GFER – FAD-linked sulfhydryl oxidase ALR in Homo sapiens

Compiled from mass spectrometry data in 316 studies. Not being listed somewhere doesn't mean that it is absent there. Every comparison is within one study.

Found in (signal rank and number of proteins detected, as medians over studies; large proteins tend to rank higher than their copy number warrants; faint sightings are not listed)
  sperm; #1200 of 5000 (5 studies, 930 to 3200)
  telencephalic organoids; #1800 of 5900 (1 study)
  motor cortex; #1400 of 3000 (1 study)
  heart; #1700 of 4200 (1 study)
  bone marrow plasma cells; #1600 of 3900 (1 study)
  interventricular septum; #2000 of 5400 (1 study)
  left ventricle myocardium; #1400 of 2800 (1 study)
  occipital cortex; #1800 of 3800 (1 study)
  prostate cancer organoids; #2500 of 7100 (1 study)
  SK-OV-3 cells; #1800 of 3900 (1 study)
  intestinal organoid monolayers (Homo sapiens with microbial community); #2300 of 6300 (1 study)
  OV231 cells; #2600 of 7200 (1 study)
  iPSC-derived cardiomyocytes; #2900 of 8500 (2 studies, 2600 to 3100)
  right atrium; #2300 of 5200 (2 studies, 1900 to 2600)
  KMS-34 cells; #2200 of 4700 (1 study)
  EBC-1 cells; #2300 of 5000 (2 studies, 1400 to 3100)
  left ventricle; #2400 of 5600 (4 studies, 1800 to 4300)
  medulla oblongata; #1700 of 2900 (1 study)
  parietal cortex; #2000 of 3700 (1 study)
  craniopharyngioma; #2500 of 5300 (1 study)
  differentiated neural progenitor cells; #2600 of 5900 (1 study)
  hepatocytes; #2400 of 4800 (4 studies, 2000 to 3100)
  brain; #2300 of 4300 (2 studies, 2200 to 2300)
  Caco-2 cells; #2800 of 6300 (2 studies, 1800 to 3800)
  colorectal adenoma; #2800 of 6300 (2 studies)
  C-28/I2 cells; #2200 of 3800 (1 study)
  H460 cells; #2900 of 6500 (1 study)
  right atrial appendage; #2200 of 3900 (1 study)
  microglia; #3000 of 7200 (1 study)
  entorhinal cortex; #2500 of 4800 (1 study)
  temporal lobe; #2200 of 3800 (1 study)
  frontal cortex; #2600 of 5300 (2 studies, 1700 to 3500)
  mammary epithelial and breast cancer cell lines; #2400 of 4300 (1 study)
  OCI-AML2 cells; #1900 of 2700 (1 study)
  skin-derived mast cells; #2300 of 4100 (1 study)
  left atrium; #2600 of 5300 (1 study)
  jejunal enterocytes; #2900 of 6200 (1 study)
  RCC4 cells; #2900 of 6300 (1 study)
  cerebral cortex; #2900 of 6200 (2 studies, 2300 to 3600)
  heart left ventricle; #3100 of 6800 (2 studies, 2800 to 3400)
  H441 cells; #3300 of 7700 (2 studies, 3200 to 3400)
  HCT116 cells; #3400 of 7800 (9 studies, middle half 2800 to 4100)
  patient-derived glioblastoma cells; #2400 of 4100 (1 study)
  glioblastoma primary cells; #2200 of 3200 (1 study)
  LS180 cells; #4000 of 11000 (1 study)
  cultured adipocytes; #3000 of 6000 (1 study)
  hepatocyte spheroids; #2300 of 3400 (2 studies, 2100 to 2500)
  cerebellum; #2500 of 3900 (1 study)
  liver spheroids; #3100 of 5900 (1 study)
  SW620 cells; #3500 of 7900 (1 study)
  imBMEP-A cells; #2400 of 3500 (1 study)
  CA1 region of hippocampus; #2900 of 5300 (1 study)
  JHOC-5 cells; #3400 of 6900 (2 studies, 3000 to 3700)
  primary hepatocytes; #3000 of 5400 (2 studies, 2800 to 3200)
  SK-MEL-2 cells; #3300 of 6600 (1 study)
  hippocampus; #2700 of 4200 (3 studies, 2500 to 3100)
  prostate cancer cells; #3800 of 8400 (2 studies, 3500 to 4000)
  LNCaP cells; #3300 of 6600 (3 studies, 2700 to 6000)
  iPSC-derived astrocytes; #3200 of 6100 (2 studies, 2800 to 3600)
  MDA-MB-231 cells; #4000 of 9300 (5 studies, 3800 to 5800)
  perirhinal cortex; #2900 of 4900 (1 study)
  DLD-1 cells; #3700 of 7800 (2 studies, 2800 to 4500)
  kidney tubules; #2900 of 5000 (1 study)
  MD55A3 cells; #3700 of 7700 (1 study)
  SW480 cells; #3500 of 6800 (4 studies, 3200 to 4700)
  trophectoderm-like cells; #4000 of 8600 (1 study)
  endometrium; #2700 of 4000 (1 study)
  pericytes (Homo sapiens with Severe acute respiratory syndrome coronavirus 2); #3400 of 6500 (1 study)
  OVCAR-3 cells; #4000 of 8700 (2 studies, 3300 to 4700)
  LPS141 cells; #3500 of 6600 (1 study)
  induced pluripotent stem cells; #3800 of 7800 (7 studies, 3300 to 5100)
  THP-1 macrophages; #3200 of 5500 (1 study)
  occipital artery; #2800 of 4200 (1 study)
  Calu-3 cells; #3800 of 7400 (2 studies, 3200 to 4400)
  NCI-H2030 cells; #3500 of 6200 (1 study)
  Calu-3 cells (Homo sapiens with Severe acute respiratory syndrome coronavirus 2); #3800 of 7500 (2 studies, 3400 to 4200)
  Caco-2 cells (Homo sapiens with Severe acute respiratory syndrome coronavirus 2); #3800 of 7400 (1 study)
  22Rv1 cells; #3400 of 6000 (3 studies, 2800 to 3900)
  OE33 cells; #3300 of 5500 (1 study)
  pericytes (Homo sapiens with Human immunodeficiency virus 1 with Severe acute respiratory syndrome coronavirus 2); #3600 of 6500 (1 study)
  jejunal mucosa; #3600 of 6400 (1 study)
  N/TERT-1 keratinocytes; #3700 of 6900 (1 study)
  neural progenitor cells; #3900 of 7300 (3 studies, 3300 to 5000)
  1321N1 cells; #4700 of 11000 (1 study)
  U2OS cells; #3900 of 7400 (5 studies, 2600 to 5900)
  tonsil; #3200 of 5000 (1 study)
  induced hepatocytes; #3500 of 5900 (1 study)
  mammary xenograft tumor (Homo sapiens with Mus musculus); #4100 of 8100 (1 study)
  iPSC-derived midbrain dopaminergic neurons; #3800 of 6800 (2 studies, 3100 to 4400)
  MM.1S cells; #3600 of 6100 (4 studies, 3000 to 4400)
  kidney tubulointerstitium; #3800 of 6800 (1 study)
  K562 cells; #3800 of 6900 (7 studies, 3000 to 5000)
  liver; #3200 of 4900 (7 studies, 2700 to 4500)
  NCI-H929 cells; #4300 of 8500 (1 study)
  neural stem cells; #4200 of 8400 (2 studies, 3200 to 5200)
  lymphoma cell lines; #4400 of 9100 (1 study)
  RKO cells; #3900 of 7100 (4 studies, 2900 to 4200)
  MDA-MB-468 cells; #4800 of 11000 (1 study)
  colon organoids; #3900 of 6800 (1 study)
  PANC-1 cells; #4200 of 7800 (3 studies, 3800 to 5900)
  jejunal enteroids; #3900 of 6700 (1 study)
  HepG2 cells; #4000 of 7200 (10 studies, middle half 3100 to 4400)
  NT2-D1 cells; #3300 of 4800 (1 study)
  SNU-C5 cells (Homo sapiens with Escherichia coli); #4500 of 9100 (1 study)
  lung adenocarcinoma cells; #4000 of 7100 (2 studies, 2700 to 5300)
  SNU-C5 cells; #4300 of 8000 (1 study)
  Hep3B2.1-7 cells; #3900 of 6600 (1 study)
  HaCaT cells; #4600 of 9000 (2 studies, 4500 to 4600)
  SNU-423 cells; #3900 of 6600 (1 study)
  LX-2 cells; #4200 of 7300 (2 studies, 3600 to 4700)
  renal proximal tubular epithelial cells (Homo sapiens with BK polyomavirus); #3900 of 6400 (1 study)
  VL-17A cells; #3800 of 6100 (1 study)
  tumor pericytes; #3700 of 5600 (1 study)
  Huh7 cells; #4300 of 7600 (7 studies, 2700 to 6500)
  renal proximal tubular epithelial cells; #4000 of 6400 (1 study)
  MCF7 cells; #4400 of 7800 (7 studies, 2400 to 5300)
  embryoid bodies; #4200 of 7200 (1 study)
  prefrontal cortex; #4600 of 8500 (1 study)
  liver metastasis; #4200 of 7000 (1 study)
  iPSC-derived macrophages; #4800 of 9100 (1 study)
  myocardium; #3900 of 6000 (1 study)
  lentoid bodies; #4700 of 8700 (1 study)
  SK-MEL-28 cells; #5300 of 11000 (1 study)
  liver endothelial cells; #4700 of 8400 (1 study)
  cardiac endothelial cells; #4700 of 8400 (1 study)
  colorectal tumor; #5100 of 10000 (1 study)
  endothelial colony forming cells; #4700 of 8300 (1 study)
  AML cells; #4100 of 6300 (2 studies, 4000 to 4200)
  lung endothelial cells; #4700 of 8500 (1 study)
  kidney endothelial cells; #4700 of 8500 (1 study)
  ovarian tumor; #4600 of 8100 (2 studies, 4400 to 4900)
  RC-K8 cells; #4600 of 7800 (1 study)
  aortic endothelial cells; #4800 of 8600 (1 study)
  SUM159PT cells; #4000 of 5800 (2 studies, 3600 to 4300)
  kidney cortex; #4100 of 6200 (1 study)
  OECM-1 cells; #4200 of 6700 (1 study)
  hESC-derived organoids; #4400 of 7200 (1 study)
  NCI-H1975 cells; #4700 of 7900 (1 study)
  pericytes; #4200 of 6500 (1 study)
  A375 cells; #4700 of 8100 (3 studies, 4600 to 5400)
  luminal progenitor cells; #4000 of 5800 (1 study)
  soleus muscle; #4000 of 5800 (1 study)
  A549 cells; #4600 of 7500 (11 studies, middle half 4000 to 5000)
  brain endothelial cells; #4900 of 8500 (1 study)
  organotypic epidermis; #4300 of 6700 (1 study)
  embryonic stem cells; #4800 of 8100 (4 studies, 2700 to 6000)
  Merkel cell carcinoma xenograft tumor (Homo sapiens with Mus musculus); #5500 of 11000 (1 study)
  QBI-293 cells; #4500 of 7000 (1 study)
  HEK293T cells; #4500 of 7000 (16 studies, middle half 3300 to 5000)
  Huh7 cells (Homo sapiens with Severe acute respiratory syndrome coronavirus 2); #4700 of 7600 (1 study)
  GAMG cells; #4500 of 7000 (2 studies, 4100 to 4900)
  A549 cells (Homo sapiens with Simian adenovirus Y25 with Severe acute respiratory syndrome coronavirus 2); #4300 of 6400 (1 study)
  Flp-In T-REx 293 cells; #5000 of 8300 (1 study)
  iPSC-derived neurons; #4400 of 6600 (1 study)
  monocyte-derived macrophages; #4300 of 6300 (2 studies, 4000 to 4600)
  pancreatic tumor; #5000 of 8200 (2 studies, 4800 to 5200)
  Flp-In 293 cells; #4800 of 7700 (1 study)
  HAP1 cells; #4800 of 7600 (5 studies, 4400 to 5500)
  blood outgrowth endothelial cells; #5000 of 8300 (1 study)
  leukemic stem/progenitor cells; #4900 of 7800 (1 study)
  melanoma cells; #4800 of 7400 (1 study)
  PC-3 cells; #4800 of 7500 (4 studies, 4500 to 6000)
  proximal tubular epithelial cells; #4400 of 6400 (1 study)
  choroid plexus organoids; #4400 of 6300 (1 study)
  T24 cells; #4900 of 7700 (2 studies, 3600 to 6300)
  Jurkat cells; #4600 of 6800 (2 studies, 4200 to 5000)
  HEK293 cells; #5000 of 7900 (14 studies, middle half 4200 to 5100)
  A549-hACE2 cells; #4600 of 6700 (1 study)
  medulloblastoma; #5100 of 8200 (1 study)
  A549-hACE2 cells (Homo sapiens with Severe acute respiratory syndrome coronavirus 2); #4600 of 6700 (1 study)
  medulloblastoma tumor; #5100 of 8300 (1 study)
  glioblastoma cells; #4800 of 7200 (1 study)
  MCF10A cells; #4800 of 7200 (3 studies, 3900 to 5500)
  SK-MEL-147 cells; #5100 of 8000 (1 study)
  BT-20 cells; #5200 of 8100 (1 study)
  articular chondrocytes; #4900 of 7200 (1 study)
  OPM-2 cells; #5200 of 8100 (1 study)
  HMy2.C1R cells; #5100 of 7700 (1 study)
  BT-474 cells; #5200 of 8000 (2 studies, 4000 to 6400)
  HUVEC; #5500 of 8900 (2 studies, 5500 to 5600)
  BE(2)-C cells; #5000 of 7400 (1 study)
  U-87 MG cells; #5000 of 7400 (1 study)
  CD4+ T cells; #5200 of 7700 (2 studies, 5100 to 5300)
  foreskin fibroblasts; #5000 of 7200 (1 study)
  293T cells; #5100 of 7600 (1 study)
  293T cells (Homo sapiens with Severe acute respiratory syndrome coronavirus 2); #5200 of 7600 (1 study)
  KYSE-270 cells; #5400 of 8300 (1 study)
  SH-SY5Y cells; #5500 of 8500 (2 studies, 4800 to 6200)
  cultured cancer cells; #5500 of 8300 (1 study)
  HEK293 Flp-In cells; #5500 of 8400 (1 study)
  HFFF-TERT fibroblasts (Homo sapiens with Human betaherpesvirus 5); #5400 of 7800 (1 study)
  JJN-3 cells; #5600 of 8400 (1 study)
  mobilized peripheral blood CD34+ cells; #5600 of 8300 (1 study)
  LP-1 cells; #5500 of 8100 (1 study)
  lung; #6100 of 9800 (2 studies, 5700 to 6500)
  A431 cells; #5500 of 7900 (1 study)
  NALM-6 cells; #5700 of 8100 (1 study)
  ARPE-19 cells; #5800 of 8300 (1 study)
  NCI-H660 cells; #6500 of 9500 (1 study)

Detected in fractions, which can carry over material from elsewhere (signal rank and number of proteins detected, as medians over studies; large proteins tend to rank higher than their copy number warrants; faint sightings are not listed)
  HEK293T cells, mitochondria; #830 of 2800 (1 study)

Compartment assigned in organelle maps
  mitochondrion; Flp-In 293 cells, MRC-5 cells, fibroblasts, U2OS cells, liver, HEK293 cells, SGBS adipocytes, THP-1 cells, A549 cells

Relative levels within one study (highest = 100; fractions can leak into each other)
  SK-BR-3 cells 100, LCC2 cells 65, HCC1937 cells 64, HCC70 cells 56, down to HCC1187 cells 44
  HCC1419 cells 100, T47D cells 44, MDA-MB-157 cells 39, CAL-51 cells 39, down to BT-20 cells 32
  hepatocytes 100, Kupffer cells 56, liver sinusoidal endothelial cells 18, hepatic stellate cells 7
  COG-LL-394h cells 100, MN-60 cells 94, TALL-104 cells 91, A3 cells 88, down to HPB-ALL cells 40
  HLF cells 100, HLE cells 96, HepG2 cells 65, Hep3B cells 64, down to HuH-6 cells 33
  HLF cells 100, HLE cells 97, HepG2 cells 65, Hep3B cells 65, down to Huh-6 cells 33
  fractions of neural stem cells: cytosol 100, whole 91, nucleus 31

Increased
  rosiglitazone vs solvent control, in adipocytes differentiated in culture from stromal vascular fraction cells of human subcutaneous adipose tissue: 2.3× (n=7)
  hypoxia (1% O2, 1 week) vs normoxia (21% O2), in human HEK293 wild-type cells: 1.7× (n=3)
  narciclasine (24 h) vs DMSO, in human HMC3 microglial cells: 1.8× (n=3)
  Inflachromene (5 days) vs untreated, in proliferative early-passage human IMR90 lung fibroblasts: quantified only in Inflachromene (n=3)
  iPSC 201B7 vs parental dermal fibroblasts, in human induced pluripotent stem cells 201B7 vs human dermal fibroblasts HDF1388 in culture: 2.3× (n=3)
  day 60 vs day 5 of maturation, wild type, in human iPSC-derived cardiomyocytes: 12× (n=3)
  day 7 of differentiation vs day 0 iPSCs, in human Ff-I01 iPSCs differentiated into hepatocyte-like cells in 2D culture: 1.6× (n=3)
  day 17 of differentiation vs day 0 iPSCs, in human Ff-I01 iPSCs differentiated into hepatocyte-like cells in 2D culture: 2.5× (n=2)
  day 21 of differentiation vs day 0 iPSCs, in human Ff-I01 iPSCs differentiated into hepatocyte-like cells in 2D culture: 2.2× (n=3)
  chronic BRAF-inhibitor resistant vs parental, both DMSO-treated, in human K029A melanoma cells: 1.5× (n=3)
  differentiation day 1 (24 h) vs proliferating myoblasts (day -1), in immortalized human KM155C25 skeletal muscle satellite cells: 1.4× (n=3)
  differentiation day 2 (48 h) vs proliferating myoblasts (day -1), in immortalized human KM155C25 skeletal muscle satellite cells: 1.5× (n=3)
  differentiation day 3 (72 h) vs proliferating myoblasts (day -1), in immortalized human KM155C25 skeletal muscle satellite cells: 1.5× (n=3)
  differentiation day 4 (96 h) vs proliferating myoblasts (day -1), in immortalized human KM155C25 skeletal muscle satellite cells: 1.4× (n=3)
  LNCaP prostate cancer cells vs benign RWPE-1 cells, both in MEM, in human LNCaP prostate cancer cells vs human RWPE-1 benign prostate epithelial cells: 1.9× (n=3)
  5 uM brequinar (24 h) vs DMSO, in human PaTu-8902 pancreatic cancer cells: 1.3× (n=3)
  500 nM brequinar (7 days) vs DMSO, in human PaTu-8902 pancreatic cancer cells: 1.6× (n=3)
  5 uM brequinar (7 days) vs DMSO, in human PaTu-8902 pancreatic cancer cells: 2.1× (n=3)
  5 uM brequinar (24 h) vs DMSO, in human PaTu-8988T pancreatic cancer cells: 1.3× (n=3)
  retinoic acid in 10% FBS for 6 days vs undifferentiated, in human SH-SY5Y neuroblastoma cells: 2.2× (n=3)
  differentiation for 10 days vs undifferentiated, wild type, in human SH-SY5Y neuroblastoma cells: 2× (n=3)
  oxaliplatin vs untreated, both with scramble siRNA, in human SW620 colorectal cancer cells: 7.3× (n=3)
  oxaliplatin vs untreated, both with OGT knockdown, in human SW620 colorectal cancer cells: 4.5× (n=3)
  Pladienolide B (1.5 nM, 48 h) vs untreated, in human SW620 colorectal adenocarcinoma cells: 1.4× (n=3)
  etoposide-resistant WERI-ETOR vs parental WERI-RB1, in human WERI-RB1 retinoblastoma cells: 2.7× (n=5)

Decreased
  PeS-9 (4 µM, 48 h) vs DMSO vehicle, in human 22Rv1 prostate cancer cells: 1.8× (n=3)
  ITM2B knockdown vs control, in migrasomes purified from human 786-O renal carcinoma cells: 2.1× (n=3)
  riboflavin-deficient vs 1 µM riboflavin medium, 144 h, in human A375 melanoma cells: 3.1× (n=5)
  TGS1 knockdown vs control shRNA, in human acute myeloid leukaemia cells: 1.8× (n=3)
  EBV infection (2 days) vs uninfected, in primary B cells isolated from human peripheral blood and cultured: 1.5× (n=3)
  EBV infection (4 days) vs uninfected, in primary B cells isolated from human peripheral blood and cultured: 2.7× (n=3)
  EBV infection (7 days) vs uninfected, in primary B cells isolated from human peripheral blood and cultured: 3× (n=3)
  EBV infection (14 days) vs uninfected, in primary B cells isolated from human peripheral blood and cultured: 3× (n=3)
  EBV infection (28 days) vs uninfected, in primary B cells isolated from human peripheral blood and cultured: 2.5× (n=3)
  embryoid body differentiation vs undifferentiated stem cells, in embryoid bodies differentiated from human HS980 embryonic stem cells vs human HS980 embryonic stem cells: 1.3× (n=3)
  HNF4A DNA-binding domain deletion vs wild type, at day 16, in immature hepatocytes (day 16 of differentiation) derived from human embryonic stem cells: quantified only in Day 16 WT (n=4)
  serum starvation (0.01% FBS, 1 day) vs complete medium, in proliferative early-passage human IMR90 lung fibroblasts: 1.6× (n=3)
  Ngn2-induced neurons (18 days) vs hiPSCs, in human hiPSC-derived Ngn2-induced neurons vs human hiPSCs: 6.8× (n=2)
  day 2 vs day 0 of neuronal differentiation, in H9 human embryonic stem cells differentiating into induced neurons by NGN2 induction: 1.6× (n=2)
  day 4 vs day 0 of neuronal differentiation, in H9 human embryonic stem cells differentiating into induced neurons by NGN2 induction: 1.6× (n=2)
  day 6 vs day 0 of neuronal differentiation, in H9 human embryonic stem cells differentiating into induced neurons by NGN2 induction: 1.7× (n=2)
  day 8 vs day 0 of neuronal differentiation, in H9 human embryonic stem cells differentiating into induced neurons by NGN2 induction: 1.3× (n=2); this study has 2 more such comparisons
  day 7 of neuronal induction vs undifferentiated iPSCs, in human iPSC-derived cells carrying doxycycline-inducible NGN2, cultured feeder-free: 1.5× (n=3)
  day 14 of neuronal induction vs undifferentiated iPSCs, in human iPSC-derived cells carrying doxycycline-inducible NGN2, cultured feeder-free: 1.9× (n=3)
  day 3 of neuronal differentiation vs undifferentiated iPSCs, in human KOLF2.1J iPSCs differentiated into neurons in culture: 1.8× (n=5)
  day 7 of neuronal differentiation vs undifferentiated iPSCs, in human KOLF2.1J iPSCs differentiated into neurons in culture: quantified only in day 0 (n=5)
  imatinib-resistant ImR vs parental K562, both drug-free, in human K562 chronic myeloid leukemia cells and their imatinib-resistant derivative ImR: 1.4× (n=4)
  Melbourne Medium vs conventional DMEM, both in 2D culture, in human MCF-7 breast cancer cells: 2.3× (n=4)
  cisplatin-resistant vs cisplatin-sensitive, in human MDA-MB-231 triple-negative breast cancer cells: 1.6× (n=3)
  100 nM crenolanib vs DMSO control, in human MOLM-14 acute myeloid leukemia cells: 1.3× (n=3)
  STAU1 knockdown vs control, in human RD embryonal rhabdomyosarcoma cells: 1.9× (n=3)
  hypoxia vs normoxia, both at pH 7.4, in human SW1222 colorectal cancer cells: 2.3× (n=3)
  day 60 vs day 40, in intact dorsal forebrain-enriched telencephalic organoids grown from human H9 embryonic stem cells: 1.4× (n=3)
  2% DMSO vs N2B27 medium without DMSO, in human naive pluripotent stem cells differentiated in 2D culture toward trophectoderm: 1.5×
  H2O2 (20 min) vs untreated, in chromatin fraction of human U2OS cells: 2.3× (n=4)

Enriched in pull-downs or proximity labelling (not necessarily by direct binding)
  FLAG-AK2 pull-down vs empty vector pull-down, both SDA crosslinked in cells, in anti-FLAG pull-downs from human 293 cells transfected with FLAG-AK2 vs anti-FLAG pull-downs from human 293 cells transfected with empty vector: 5.5× (n=3)
  HA-ALR pull-down vs mock pull-down, in anti-HA immunoprecipitates from human HEK293 Flp-In T-REx cells lysed under native conditions: 180× (n=4)
  HA-ALR pull-down vs mock pull-down, in anti-HA immunoprecipitates from human HEK293 Flp-In T-REx cells lysed under denaturing conditions: 34× (n=4)
  Strep-ALR pull-down vs control pull-down, in Strep affinity purifications from human HEK293 Flp-In T-REx cells lysed under denaturing conditions: 110× (n=4)
  MIA40-Strep pull-down vs mock control pull-down, in Strep pull-downs from human HEK Flp-In T-REx cells expressing MIA40-Strep vs Strep pull-downs from human HEK Flp-In T-REx cells expressing no bait (mock): quantified only in MIA40-Strep (n=8)
  CPOX-HA pull-down vs mock, in anti-HA pull-downs from human HEK293 cells: quantified only in CPOX-HA (n=4)
  AIFM1-HA pull-down vs mock, in anti-HA pull-downs from human HEK293T AIFM1 knockout cells: quantified only in AIFM1-HA (n=4)

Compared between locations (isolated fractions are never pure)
  density fraction 7 (mitochondria-enriched EVs) vs fraction 4 (endo-lysosomal-enriched EVs), in extracellular vesicles isolated by density gradient from postmortem brain tissue of individuals with Alzheimer's disease: 2× higher (n=8)
  density fraction 8 vs fraction 1, in extracellular vesicles isolated by density gradient from postmortem brain tissue of individuals with Alzheimer's disease: 2× higher (n=5)
  membrane/organelle fraction vs cytosol, resting cells, in Homo sapiens CD4+ T cells: 7.5× higher (n=3)
  cultured fibroblasts vs cultured keratinocytes, in Homo sapiens: 2.1× lower (n=5)
  hepatic stellate cells vs hepatocytes, in Homo sapiens: 11× lower (n=3)
  HLE cells vs PH5CH hepatocytes, in Homo sapiens: 2.1× higher (n=3)
  KURAMOCHI vs CAOV3 cells, in Homo sapiens: 2× lower (n=6)
  liver sinusoidal endothelial cells vs hepatocytes, in Homo sapiens: 5.4× lower (n=3)
  nucleus vs whole cell input, in human neural stem cells: 2.6× lower (n=4)
  nucleus vs cytosol, in human neural stem cells: 2.8× lower (n=4)

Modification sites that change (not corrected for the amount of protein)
  K180 acetylation (P55789): MS-275 (3 µM, 24 h) vs untreated, in human HAP1 cells: 1.3× lower (n=3)
  K180 acetylation (P55789): HDAC2 knockout with catalytically inactive HDAC2 vs wild type, in human HAP1 cells: 1.7× lower (n=3)
  S59 phosphorylation (P55789): 10% serum (10 min) vs untreated, in human BT-474 cells: 2× higher (n=4)